**Drosophila melanogaster Gle1 mRNA export factor Gle1 [Q9V4W1]**

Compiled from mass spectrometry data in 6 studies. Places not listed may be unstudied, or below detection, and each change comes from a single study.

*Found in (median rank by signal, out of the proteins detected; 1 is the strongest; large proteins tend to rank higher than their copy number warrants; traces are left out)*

* preblastoderm embryo extract: #1500 of 2500 (1 study)
* S2R+ cells: #2900 of 4200 (1 study)

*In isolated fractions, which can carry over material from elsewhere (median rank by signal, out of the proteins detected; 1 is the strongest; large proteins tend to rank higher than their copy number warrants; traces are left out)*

* Kc167 cells, nucleus: #470 of 3600 (1 study)
* embryo, nuclear matrix: #370 of 1300 (1 study)
* embryo, nucleus: #680 of 3600 (1 study)

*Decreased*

* P. entomophila infection (16 h) vs uninfected — dissected guts of adult female Drosophila melanogaster — quantified only in female uninfected (n=5)